Small ribosomal subunit protein uS3 (rpsC) in Pseudomonas aeruginosa

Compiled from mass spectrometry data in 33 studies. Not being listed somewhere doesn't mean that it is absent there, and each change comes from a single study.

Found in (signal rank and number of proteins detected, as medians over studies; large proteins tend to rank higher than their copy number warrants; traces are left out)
cultured cells (Pseudomonas aeruginosa with Pseudomonas phage phiKZ) | no. 14 of 3000 (2 studies, 10 to 18)
intracellular in epithelial cells (Pseudomonas aeruginosa with Homo sapiens) | no. 30 of 4200 (1 study)
cultured cells | no. 42 of 2400 (23 studies, middle half 30 to 99)
cultured cells (Pseudomonas aeruginosa with Pseudomonas phage WCHPA-P1) | no. 300 of 3400 (1 study)
pellicle biofilm | no. 730 of 1800 (1 study)

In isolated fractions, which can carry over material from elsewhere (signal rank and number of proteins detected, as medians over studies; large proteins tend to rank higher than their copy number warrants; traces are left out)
cultured cells, polyphosphate granule-enriched pellet | no. 2 of 720 (1 study)
cultured cells, extracellular vesicles | no. 45 of 1500 (2 studies, 32 to 58)
cultured cells, soluble fraction | no. 57 of 2200 (1 study)
cultured cells, membranes | no. 93 of 3600 (1 study)
cultured cells, culture medium | no. 78 of 520 (2 studies, 75 to 81)
cultured cells, cell surface | no. 110 of 930 (1 study)

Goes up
nutrient-replete growth vs 48 h nitrogen starvation, in Pseudomonas aeruginosa UCBPP-PA14 cells in MOPS minimal medium: 4-fold (n=4)

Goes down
6 h vs 1 h of growth, in Pseudomonas aeruginosa PA14 liquid cultures: 2.1-fold (n=4)
10 h vs 1 h of growth, in Pseudomonas aeruginosa PA14 liquid cultures: 2.9-fold (n=4)